**RPS25 40S ribosomal protein S25, Sus scrofa**

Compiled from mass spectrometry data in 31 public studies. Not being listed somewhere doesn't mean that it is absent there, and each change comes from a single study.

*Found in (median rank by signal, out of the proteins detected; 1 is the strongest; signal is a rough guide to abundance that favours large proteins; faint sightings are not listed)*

• pancreas — rank 42 of 6500 (2 studies, 28 to 57)
• pancreatic ductal organoids — rank 75 of 8300 (1 study)
• cecum — rank 190 of 3500 (1 study)
• IPEC-J2 cells (Sus scrofa with Salmonella enterica) — rank 170 of 2100 (1 study)
• articular cartilage — rank 110 of 520 (1 study)
• IPEC-J2 cells — rank 230 of 2000 (1 study)
• peripheral blood mononuclear cells — rank 270 of 2800 (1 study)
• distal colon — rank 310 of 3200 (1 study)
• lung — rank 370 of 4200 (2 studies, 200 to 540)
• ileum — rank 360 of 3300 (1 study)
• liver — rank 390 of 3700 (2 studies, 70 to 700)
• duodenum — rank 380 of 3500 (1 study)
• stomach pylorus — rank 360 of 3000 (1 study)
• jejunum — rank 420 of 3500 (1 study)
• lung — rank 390 of 2800 (2 studies, 52 to 720)
• proximal colon — rank 470 of 3500 (1 study)
• kidney — rank 480 of 3300 (1 study)
• airway leukocytes — rank 440 of 2400 (1 study)
• skeletal muscle — rank 520 of 3000 (1 study)
• heart — rank 490 of 2400 (1 study)
• lung upper lobe — rank 620 of 2900 (1 study)
• longissimus dorsi muscle — rank 840 of 5100 (1 study)
• lung lower lobe — rank 770 of 3200 (1 study)
• heart left ventricle — rank 700 of 2400 (2 studies, 560 to 840)
• breast — rank 760 of 2200 (1 study)
• fermented sausage (Sus scrofa with Lactococcus lactis) — rank 720 of 1900 (1 study)
• caudate nucleus — rank 1200 of 5100 (1 study)
• skeletal muscle — rank 520 of 780 (1 study)
• cerebral cortex — rank 1600 of 4600 (1 study)
• anterior pituitary cells — rank 2500 of 6400 (1 study)
• granulosa cells — rank 2200 of 3700 (2 studies)

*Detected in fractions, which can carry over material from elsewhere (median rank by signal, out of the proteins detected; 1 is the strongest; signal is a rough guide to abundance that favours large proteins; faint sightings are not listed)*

• small intestine, extracellular matrix — rank 83 of 700 (1 study)
• liver, microsomes — rank 140 of 1800 (1 study)
• stomach, extracellular matrix — rank 130 of 560 (1 study)
• gastric parietal cells, tubulovesicles — rank 390 of 2400 (1 study)
• liver, microsomes — rank 390 of 1600 (1 study)
• gastric parietal cells, stimulation-associated vesicles — rank 540 of 2400 (1 study)